Title: Psmc5, 26S proteasome regulatory subunit 8, Mus musculus [P62196] (entries 1 to 244 of 488)

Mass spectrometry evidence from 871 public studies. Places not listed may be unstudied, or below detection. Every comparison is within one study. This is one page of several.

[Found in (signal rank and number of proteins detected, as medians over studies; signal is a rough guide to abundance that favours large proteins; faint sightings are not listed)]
- B16-F10 cells — no. 160 of 7400 (1 study)
- spermatocytes — no. 230 of 7000 (1 study)
- mini-oocytes — no. 230 of 6000 (1 study)
- activated CD4+ T cells — no. 230 of 4600 (2 studies, 210 to 250)
- embryo head — no. 300 of 7400 (1 study)
- B16 cells — no. 270 of 5600 (1 study)
- KPK cells — no. 220 of 3700 (1 study)
- cortical neurons (Mus musculus with West Nile virus) — no. 260 of 4800 (1 study)
- NSC-34 cells — no. 310 of 6300 (1 study)
- mIMCD-3 cells — no. 280 of 5100 (2 studies, 190 to 370)
- MH22a cells — no. 330 of 6300 (1 study)
- spinal cord stem cell cultures — no. 290 of 4900 (1 study)
- somites — no. 360 of 7500 (1 study)
- LLC cells — no. 310 of 5500 (1 study)
- neocortex — no. 300 of 5100 (1 study)
- N9 microglia — no. 340 of 6300 (1 study)
- liver sinusoidal endothelial cells — no. 350 of 6500 (1 study)
- gastruloids — no. 310 of 5000 (1 study)
- posterior presomitic mesoderm — no. 380 of 7400 (1 study)
- pancreatic cancer organoids — no. 320 of 5100 (1 study)
- anterior presomitic mesoderm — no. 380 of 7500 (1 study)
- blood progenitor cells — no. 420 of 8300 (1 study)
- diaphragm — no. 370 of 6100 (1 study)
- lung fibroblasts — no. 390 of 7100 (1 study)
- hepatoma cells — no. 440 of 8600 (1 study)
- activated splenocytes — no. 340 of 5000 (1 study)
- E0771 cells — no. 370 of 6000 (1 study)
- activated B cells — no. 420 of 7800 (2 studies, 340 to 510)
- lens fiber cells — no. 230 of 2300 (1 study)
- head — no. 370 of 5800 (1 study)
- 3T3-L1 adipocytes — no. 270 of 3000 (1 study)
- spinal cord neural stem cells — no. 370 of 5400 (1 study)
- embryonic stem cells — no. 360 of 4900 (26 studies, middle half 340 to 540)
- tenocytes — no. 410 of 6200 (1 study)
- iKras PDAC cells — no. 380 of 5100 (1 study)
- pluripotent stem cells — no. 450 of 7000 (1 study)
- KP-1 cells — no. 330 of 3600 (1 study)
- sperm — no. 360 of 4200 (3 studies, 270 to 410)
- round spermatids — no. 440 of 6100 (2 studies, 220 to 650)
- hippocampal neurons — no. 480 of 7300 (2 studies, 420 to 550)
- C2C12 cells — no. 440 of 6100 (2 studies)
- reticulocytes — no. 250 of 2000 (1 study)
- ML-1 cells — no. 480 of 7000 (1 study)
- IMG microglial cells — no. 500 of 7700 (2 studies, 340 to 670)
- retinal progenitor cells — no. 400 of 4700 (1 study)
- preCFU-E bone marrow progenitors — no. 380 of 4400 (1 study)
- testis — no. 400 of 4800 (10 studies, middle half 310 to 520)
- LM3 cells — no. 440 of 5800 (1 study)
- lymph node T cells — no. 490 of 7000 (1 study)
- primary neurons — no. 570 of 9200 (1 study)
- spinal cord macrophages — no. 540 of 8400 (1 study)
- hematopoietic progenitor cells — no. 490 of 6600 (1 study)
- small cell lung cancer cells — no. 450 of 5700 (1 study)
- pericytes — no. 430 of 5000 (1 study)
- spermatogonia — no. 470 of 5900 (2 studies, 260 to 690)
- cortical astrocytes — no. 380 of 3900 (2 studies, 330 to 440)
- MutuDC cells — no. 500 of 6400 (1 study)
- thymus — no. 560 of 7800 (3 studies, 270 to 630)
- MEF cells — no. 450 of 5100 (1 study)
- cultured microglia — no. 540 of 7000 (1 study)
- fibroblasts — no. 520 of 6400 (2 studies)
- CD8+ T cells — no. 520 of 6500 (15 studies, middle half 440 to 680)
- forebrain excitatory neurons — no. 440 of 4700 (1 study)
- immortalized macrophages — no. 380 of 3400 (2 studies, 350 to 420)
- glomeruli — no. 650 of 9700 (1 study)
- cortical neurons — no. 460 of 4900 (9 studies, middle half 320 to 510)
- kidney medullary cells — no. 430 of 4200 (1 study)
- TtT/GF cells — no. 300 of 2000 (1 study)
- paw skin — no. 560 of 6900 (2 studies, 550 to 570)
- spleen B cells — no. 520 of 5900 (2 studies, 490 to 550)
- skin fibroblasts — no. 500 of 5400 (1 study)
- bone marrow pro/pre-B cells — no. 440 of 4200 (1 study)
- MPC3 cells — no. 350 of 2500 (1 study)
- pre-B cells — no. 380 of 3000 (2 studies, 310 to 450)
- cardiac endothelial cells — no. 320 of 2100 (1 study)
- cortical projection neurons — no. 270 of 1400 (1 study)
- preMegE bone marrow progenitors — no. 460 of 4200 (1 study)
- cytotoxic T cells — no. 580 of 6600 (5 studies, 450 to 650)
- natural killer cells — no. 480 of 4600 (2 studies)
- prefrontal cortex — no. 540 of 5600 (4 studies, 450 to 1300)
- NIH-3T3 cells — no. 470 of 4300 (9 studies, middle half 450 to 540)
- primary myoblasts — no. 510 of 5000 (2 studies, 440 to 580)
- rectus femoris muscle — no. 370 of 2700 (1 study)
- ovary — no. 600 of 6900 (2 studies, 580 to 620)
- muscle satellite cells — no. 380 of 2700 (1 study)
- preosteoclasts — no. 540 of 5600 (1 study)
- NCU10K cells — no. 440 of 3600 (1 study)
- cortico-hippocampal neurons — no. 460 of 3800 (1 study)
- neural stem cells — no. 450 of 3600 (4 studies, 310 to 580)
- CLU177 cells — no. 480 of 4100 (1 study)
- T cells — no. 540 of 5100 (4 studies, 380 to 840)
- T-cell blasts — no. 490 of 4100 (1 study)
- bEnd.3 cells — no. 560 of 5300 (2 studies, 370 to 760)
- Hoxb8-FL cells — no. 400 of 2600 (1 study)
- neuroblastoma tumor — no. 700 of 8200 (2 studies, 590 to 810)
- immortalized bone marrow-derived macrophages — no. 520 of 4400 (5 studies, 410 to 720)
- Ba/F3 cells — no. 550 of 4900 (3 studies, 470 to 580)
- embryonic fibroblasts — no. 550 of 4800 (26 studies, middle half 380 to 670)
- osteoclasts — no. 460 of 3400 (1 study)
- lung tumor — no. 560 of 5000 (2 studies, 460 to 660)
- hematopoietic stem cells — no. 570 of 5100 (2 studies, 330 to 810)
- hippocampal graft (Homo sapiens with Mus musculus) — no. 710 of 7600 (1 study)
- mammary tumor cells — no. 430 of 2800 (2 studies, 200 to 650)
- spleen — no. 640 of 6300 (12 studies, middle half 480 to 780)
- J774A.1 cells — no. 460 of 3200 (2 studies, 240 to 690)
- Th17 cells — no. 560 of 4600 (2 studies, 410 to 710)
- podocytes — no. 610 of 5500 (2 studies, 510 to 710)
- mixed forebrain culture — no. 480 of 3300 (1 study)
- CD4+ T cells — no. 650 of 6100 (9 studies, middle half 620 to 670)
- AML cells — no. 620 of 5600 (1 study)
- soleus muscle — no. 540 of 4200 (7 studies, 420 to 960)
- muscle-tendon junction — no. 490 of 3400 (1 study)
- macrophages — no. 630 of 5500 (2 studies, 560 to 690)
- BV-2 cells — no. 660 of 6000 (5 studies, 400 to 1200)
- tail tendon — no. 410 of 2300 (1 study)
- Th2 cells — no. 720 of 7200 (2 studies, 550 to 900)
- nucleus pulposus — no. 560 of 4300 (1 study)
- olfactory bulb — no. 520 of 3600 (3 studies, 400 to 1100)
- muscle — no. 510 of 3500 (2 studies, 470 to 560)
- epididymal white adipose tissue — no. 600 of 4800 (5 studies, 490 to 1500)
- AML12 cells — no. 560 of 4100 (3 studies, 510 to 900)
- forepaw — no. 510 of 3500 (1 study)
- leukemia stem cells — no. 680 of 6100 (2 studies, 430 to 930)
- distal colon — no. 680 of 6000 (1 study)
- left ventricle — no. 600 of 4600 (7 studies, 200 to 1300)
- left atrium — no. 640 of 5300 (2 studies, 560 to 720)
- cortical cultures — no. 460 of 2700 (2 studies, 250 to 660)
- cortical thymic epithelial cells — no. 480 of 2900 (1 study)
- inhibitory forebrain neurons — no. 550 of 3800 (1 study)
- skeletal muscle — no. 520 of 3300 (15 studies, middle half 480 to 850)
- blastocyst — no. 590 of 4200 (5 studies, 420 to 1300)
- right atrium — no. 670 of 5500 (2 studies, 590 to 760)
- C2C12 myoblasts — no. 380 of 1700 (1 study)
- liver endothelial cells — no. 580 of 4100 (1 study)
- peripheral nerve — no. 490 of 2900 (1 study)
- full-grown oocytes — no. 520 of 3200 (2 studies, 370 to 660)
- dorsal root ganglion — no. 820 of 7900 (3 studies, 790 to 890)
- large intestine — no. 780 of 7300 (1 study)
- neural retina — no. 730 of 6200 (2 studies, 700 to 760)
- pancreatic cancer cells — no. 780 of 7100 (1 study)
- Pfa1 cells — no. 590 of 4100 (1 study)
- colon epithelial cells — no. 640 of 4700 (5 studies, 500 to 1300)
- CGR8 cells — no. 720 of 6000 (1 study)
- blood basophils — no. 570 of 3700 (1 study)
- RAW264.7 cells (Mus musculus with Streptococcus suis) — no. 500 of 2800 (1 study)
- bone marrow inflammatory monocytes — no. 760 of 6700 (1 study)
- cancer-associated fibroblasts — no. 700 of 5500 (1 study)
- CT26 cells — no. 430 of 2100 (1 study)
- femur — no. 750 of 6200 (1 study)
- pancreatic islets — no. 720 of 5700 (6 studies, 460 to 870)
- thalamus — no. 900 of 8800 (1 study)
- bone marrow monocytes — no. 610 of 4100 (1 study)
- proximal colon — no. 740 of 5900 (1 study)
- intestinal organoids — no. 650 of 4600 (3 studies, 600 to 850)
- lymph node fibroblastic reticular cells — no. 500 of 2800 (1 study)
- visceral adipose tissue — no. 770 of 6300 (2 studies, 660 to 880)
- Paneth cells (Mus musculus with Salmonella enterica) — no. 660 of 4600 (1 study)
- embryonic cerebral cortex — no. 760 of 6200 (2 studies, 580 to 940)
- forebrain — no. 670 of 4700 (2 studies, 580 to 760)
- gonadal adipose tissue — no. 780 of 6400 (1 study)
- adipose tissue — no. 790 of 6500 (1 study)
- Paneth cells — no. 660 of 4600 (1 study)
- spleen T cells — no. 570 of 3300 (1 study)
- B cells — no. 760 of 6000 (3 studies, 650 to 900)
- granulosa cells — no. 560 of 3200 (1 study)
- BMA3.1A7 cells — no. 740 of 5500 (1 study)
- forearm bone — no. 790 of 6400 (1 study)
- right ventricle — no. 700 of 4800 (4 studies, 490 to 1400)
- peritoneal mast cells — no. 690 of 4700 (1 study)
- lung neutrophils — no. 640 of 4000 (2 studies, 540 to 740)
- germinal vesicle oocytes — no. 620 of 3800 (2 studies, 570 to 670)
- Hoxb8-derived macrophages — no. 720 of 5100 (2 studies, 540 to 910)
- cortical cultures (Mus musculus with Human alphaherpesvirus 1) — no. 650 of 4100 (1 study)
- alveolar type 2 cells — no. 620 of 3700 (1 study)
- ventral tegmental area — no. 580 of 3200 (1 study)
- naive CD4+ T cells — no. 610 of 3500 (4 studies, 480 to 680)
- pancreatic epithelial cells — no. 760 of 5400 (1 study)
- peritoneal macrophages — no. 860 of 6800 (1 study)
- lung tumor-derived cells — no. 440 of 1800 (1 study)
- back skin — no. 630 of 3600 (1 study)
- Hepa 1-6 cells — no. 820 of 6100 (2 studies, 690 to 960)
- naive CD8+ T cells — no. 720 of 4700 (2 studies, 580 to 870)
- Neuro-2a cells — no. 760 of 5200 (4 studies, 640 to 1100)
- cardiac outflow tract — no. 840 of 6200 (1 study)
- microglia — no. 800 of 5600 (10 studies, middle half 720 to 1000)
- small intestine — no. 820 of 6000 (2 studies, 650 to 1000)
- oocytes — no. 480 of 2000 (7 studies, 210 to 1100)
- pelvis — no. 840 of 6100 (1 study)
- activated T cells — no. 520 of 2300 (1 study)
- muscle stem cells — no. 840 of 5900 (2 studies, 610 to 1100)
- C2C12 myotubes — no. 670 of 3700 (4 studies, 530 to 1200)
- splenic red pulp macrophages — no. 890 of 6400 (1 study)
- heart left ventricle — no. 600 of 2900 (7 studies, 330 to 830)
- pulmonary artery smooth muscle cells — no. 530 of 2200 (1 study)
- thoracic aorta — no. 1000 of 7900 (1 study)
- RAW264.7 cells — no. 700 of 3800 (6 studies, 470 to 820)
- extensor digitorum longus muscle — no. 660 of 3400 (2 studies, 560 to 750)
- peritoneal exudate cells — no. 780 of 4700 (1 study)
- bone marrow-derived macrophages — no. 680 of 3600 (13 studies, middle half 650 to 810)
- alveolar macrophages — no. 720 of 4000 (1 study)
- blood myeloid cells — no. 890 of 6000 (1 study)
- intestine — no. 890 of 6000 (4 studies, 640 to 1900)
- pancreas — no. 800 of 4800 (4 studies, 520 to 940)
- γδT17 cells — no. 900 of 6100 (1 study)
- liver — no. 790 of 4500 (93 studies, middle half 630 to 960)
- reprogrammed hepatocytes — no. 730 of 3800 (1 study)
- calvarial osteoblasts — no. 840 of 4800 (1 study)
- calvaria — no. 820 of 4600 (1 study)
- flexor digitorum brevis muscle — no. 490 of 1700 (1 study)
- fetal liver HSPCs — no. 740 of 3800 (1 study)
- J774A.1 cells (Mus musculus with Mycobacterium smegmatis) — no. 250 of 430 (1 study)
- neural progenitor cells — no. 590 of 2400 (3 studies, 380 to 720)
- quadriceps muscle — no. 690 of 3100 (3 studies, 620 to 1400)
- GT1-7 cells — no. 760 of 3700 (1 study)
- suprachiasmatic nucleus — no. 480 of 1500 (1 study)
- cortex — no. 720 of 3400 (4 studies, 640 to 1000)
- frontal cortex — no. 820 of 4200 (3 studies, 540 to 1400)
- cortical GFP-negative cells — no. 790 of 3900 (2 studies, 760 to 810)
- lung — no. 890 of 5000 (21 studies, middle half 730 to 970)
- subcutaneous adipose tissue — no. 1000 of 6200 (2 studies, 690 to 1300)
- Y1 cells — no. 740 of 3400 (1 study)
- kidney — no. 920 of 5100 (27 studies, middle half 720 to 1100)
- intestinal villus — no. 410 of 1000 (1 study)
- retina — no. 790 of 3800 (14 studies, middle half 650 to 1100)
- midbrain — no. 920 of 5100 (1 study)
- lacrimal gland — no. 500 of 1500 (1 study)
- stomach — no. 1100 of 7700 (3 studies, 880 to 1300)
- tendon — no. 710 of 3000 (2 studies, 660 to 770)
- bone marrow — no. 880 of 4400 (4 studies, 470 to 1000)
- brain endothelial cells — no. 870 of 4300 (5 studies, 680 to 1200)
- Hoxb8 progenitor cells — no. 920 of 4800 (1 study)
- marginal zone B cells — no. 930 of 4900 (1 study)
- cerebral microvessels — no. 640 of 2300 (1 study)
- cerebral cortex — no. 900 of 4500 (15 studies, middle half 660 to 1100)
- lung adenocarcinoma cells — no. 990 of 5500 (1 study)
- splenic marginal zone B cells — no. 940 of 4900 (1 study)
- heart — no. 800 of 3500 (34 studies, middle half 690 to 960)
- colon (Mus musculus with Citrobacter rodentium) — no. 920 of 4700 (1 study)
- saliva — no. 700 of 2700 (1 study)
- brain — no. 900 of 4400 (46 studies, middle half 670 to 1100)
- hippocampal slice culture — no. 570 of 1800 (1 study)
- skeletal muscle fibers — no. 590 of 1800 (1 study)
- aortic root — no. 680 of 2400 (1 study)
- colon — no. 800 of 3300 (12 studies, middle half 740 to 910)